# Rattus norvegicus Sarg (Specifically androgen-regulated gene protein) [Q499V8]

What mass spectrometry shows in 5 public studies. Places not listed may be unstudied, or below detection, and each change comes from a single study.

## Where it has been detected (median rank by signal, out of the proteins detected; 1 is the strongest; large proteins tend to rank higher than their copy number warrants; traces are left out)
• prostate  no. 860 of 3900 (1 study)
• lung  no. 1400 of 5100 (3 studies, 1100 to 2500)

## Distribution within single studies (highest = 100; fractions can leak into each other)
• lung 100, kidney 16

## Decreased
• bile acid diet (1% w/w, 10 days) vs control diet [colonic epithelial cells isolated from male Wistar Munich rats]: 1.3-fold (n=5)
• 3 h after oleic acid vs before treatment [lung tissue of rats]: 1.8-fold (n=3)

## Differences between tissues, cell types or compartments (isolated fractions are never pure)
• kidney vs lung [Rattus norvegicus]: 6.6-fold lower (n=8, technical repeats)
• lung vs kidney [Rattus norvegicus]: 6-fold higher (n=4)